PRDX5, Peroxiredoxin-5 in Sus scrofa [A0A5G2R9D6]

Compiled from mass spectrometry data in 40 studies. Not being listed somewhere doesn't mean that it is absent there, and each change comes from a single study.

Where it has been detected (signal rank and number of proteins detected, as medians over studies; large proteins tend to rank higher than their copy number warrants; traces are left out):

  sperm — #16 of 1500 (2 studies, 13 to 19)
  pancreas — #38 of 6500 (2 studies, 25 to 50)
  sperm — #29 of 1700 (1 study)
  cerebral cortex — #140 of 4600 (1 study)
  liver — #130 of 3700 (2 studies, 25 to 240)
  stomach pylorus — #140 of 3000 (1 study)
  lung — #170 of 4200 (2 studies, 99 to 240)
  jejunum — #160 of 3500 (1 study)
  lung — #140 of 2800 (2 studies, 84 to 200)
  ileum — #180 of 3300 (1 study)
  duodenum — #190 of 3500 (1 study)
  caudate nucleus — #250 of 5100 (1 study)
  distal colon — #200 of 3200 (1 study)
  pancreatic ductal organoids — #410 of 8300 (1 study)
  endometrium — #320 of 5100 (1 study)
  vocal fold — #210 of 1600 (1 study)
  lung lower lobe — #310 of 3200 (1 study)
  peripheral blood mononuclear cells — #310 of 2800 (1 study)
  lung upper lobe — #320 of 2900 (1 study)
  pituitary gland — #480 of 6400 (1 study)
  oocytes — #330 of 1700 (1 study)
  airway leukocytes — #400 of 2400 (1 study)
  stomach fundus — #400 of 2400 (1 study)
  kidney — #510 of 3300 (1 study)
  articular cartilage — #250 of 520 (1 study)
  small intestine submucosa — #430 of 1300 (1 study)
  left atrium — #920 of 5200 (1 study)
  granulosa cells — #800 of 3700 (2 studies, 650 to 950)
  longissimus dorsi muscle — #970 of 5100 (1 study)
  proximal colon — #810 of 3500 (1 study)
  right atrium — #1000 of 5200 (1 study)
  left ventricle — #1000 of 5000 (1 study)
  right ventricle — #1100 of 5000 (1 study)
  cecum — #940 of 3500 (1 study)
  anterior pituitary cells — #1400 of 6400 (1 study)
  skeletal muscle — #1100 of 3000 (1 study)
  heart — #960 of 2400 (1 study)
  heart left ventricle — #1300 of 3500 (1 study)
  heart — #840 of 1400 (1 study)
  breast — #1100 of 2200 (1 study)
  glomerulus — #930 of 1400 (1 study)

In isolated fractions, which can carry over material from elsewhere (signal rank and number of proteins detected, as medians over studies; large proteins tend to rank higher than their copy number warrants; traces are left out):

  liver, cytosol — #79 of 1300 (1 study)
  kidney, cytosol — #140 of 1600 (1 study)
  gastric parietal cells, tubulovesicles — #200 of 2400 (1 study)
  seminal plasma, extracellular vesicles — #170 of 1500 (4 studies, 91 to 200)
  gastric parietal cells, stimulation-associated vesicles — #220 of 2400 (1 study)
  liver, microsomes — #280 of 1800 (1 study)
  liver, microsomes — #460 of 1600 (1 study)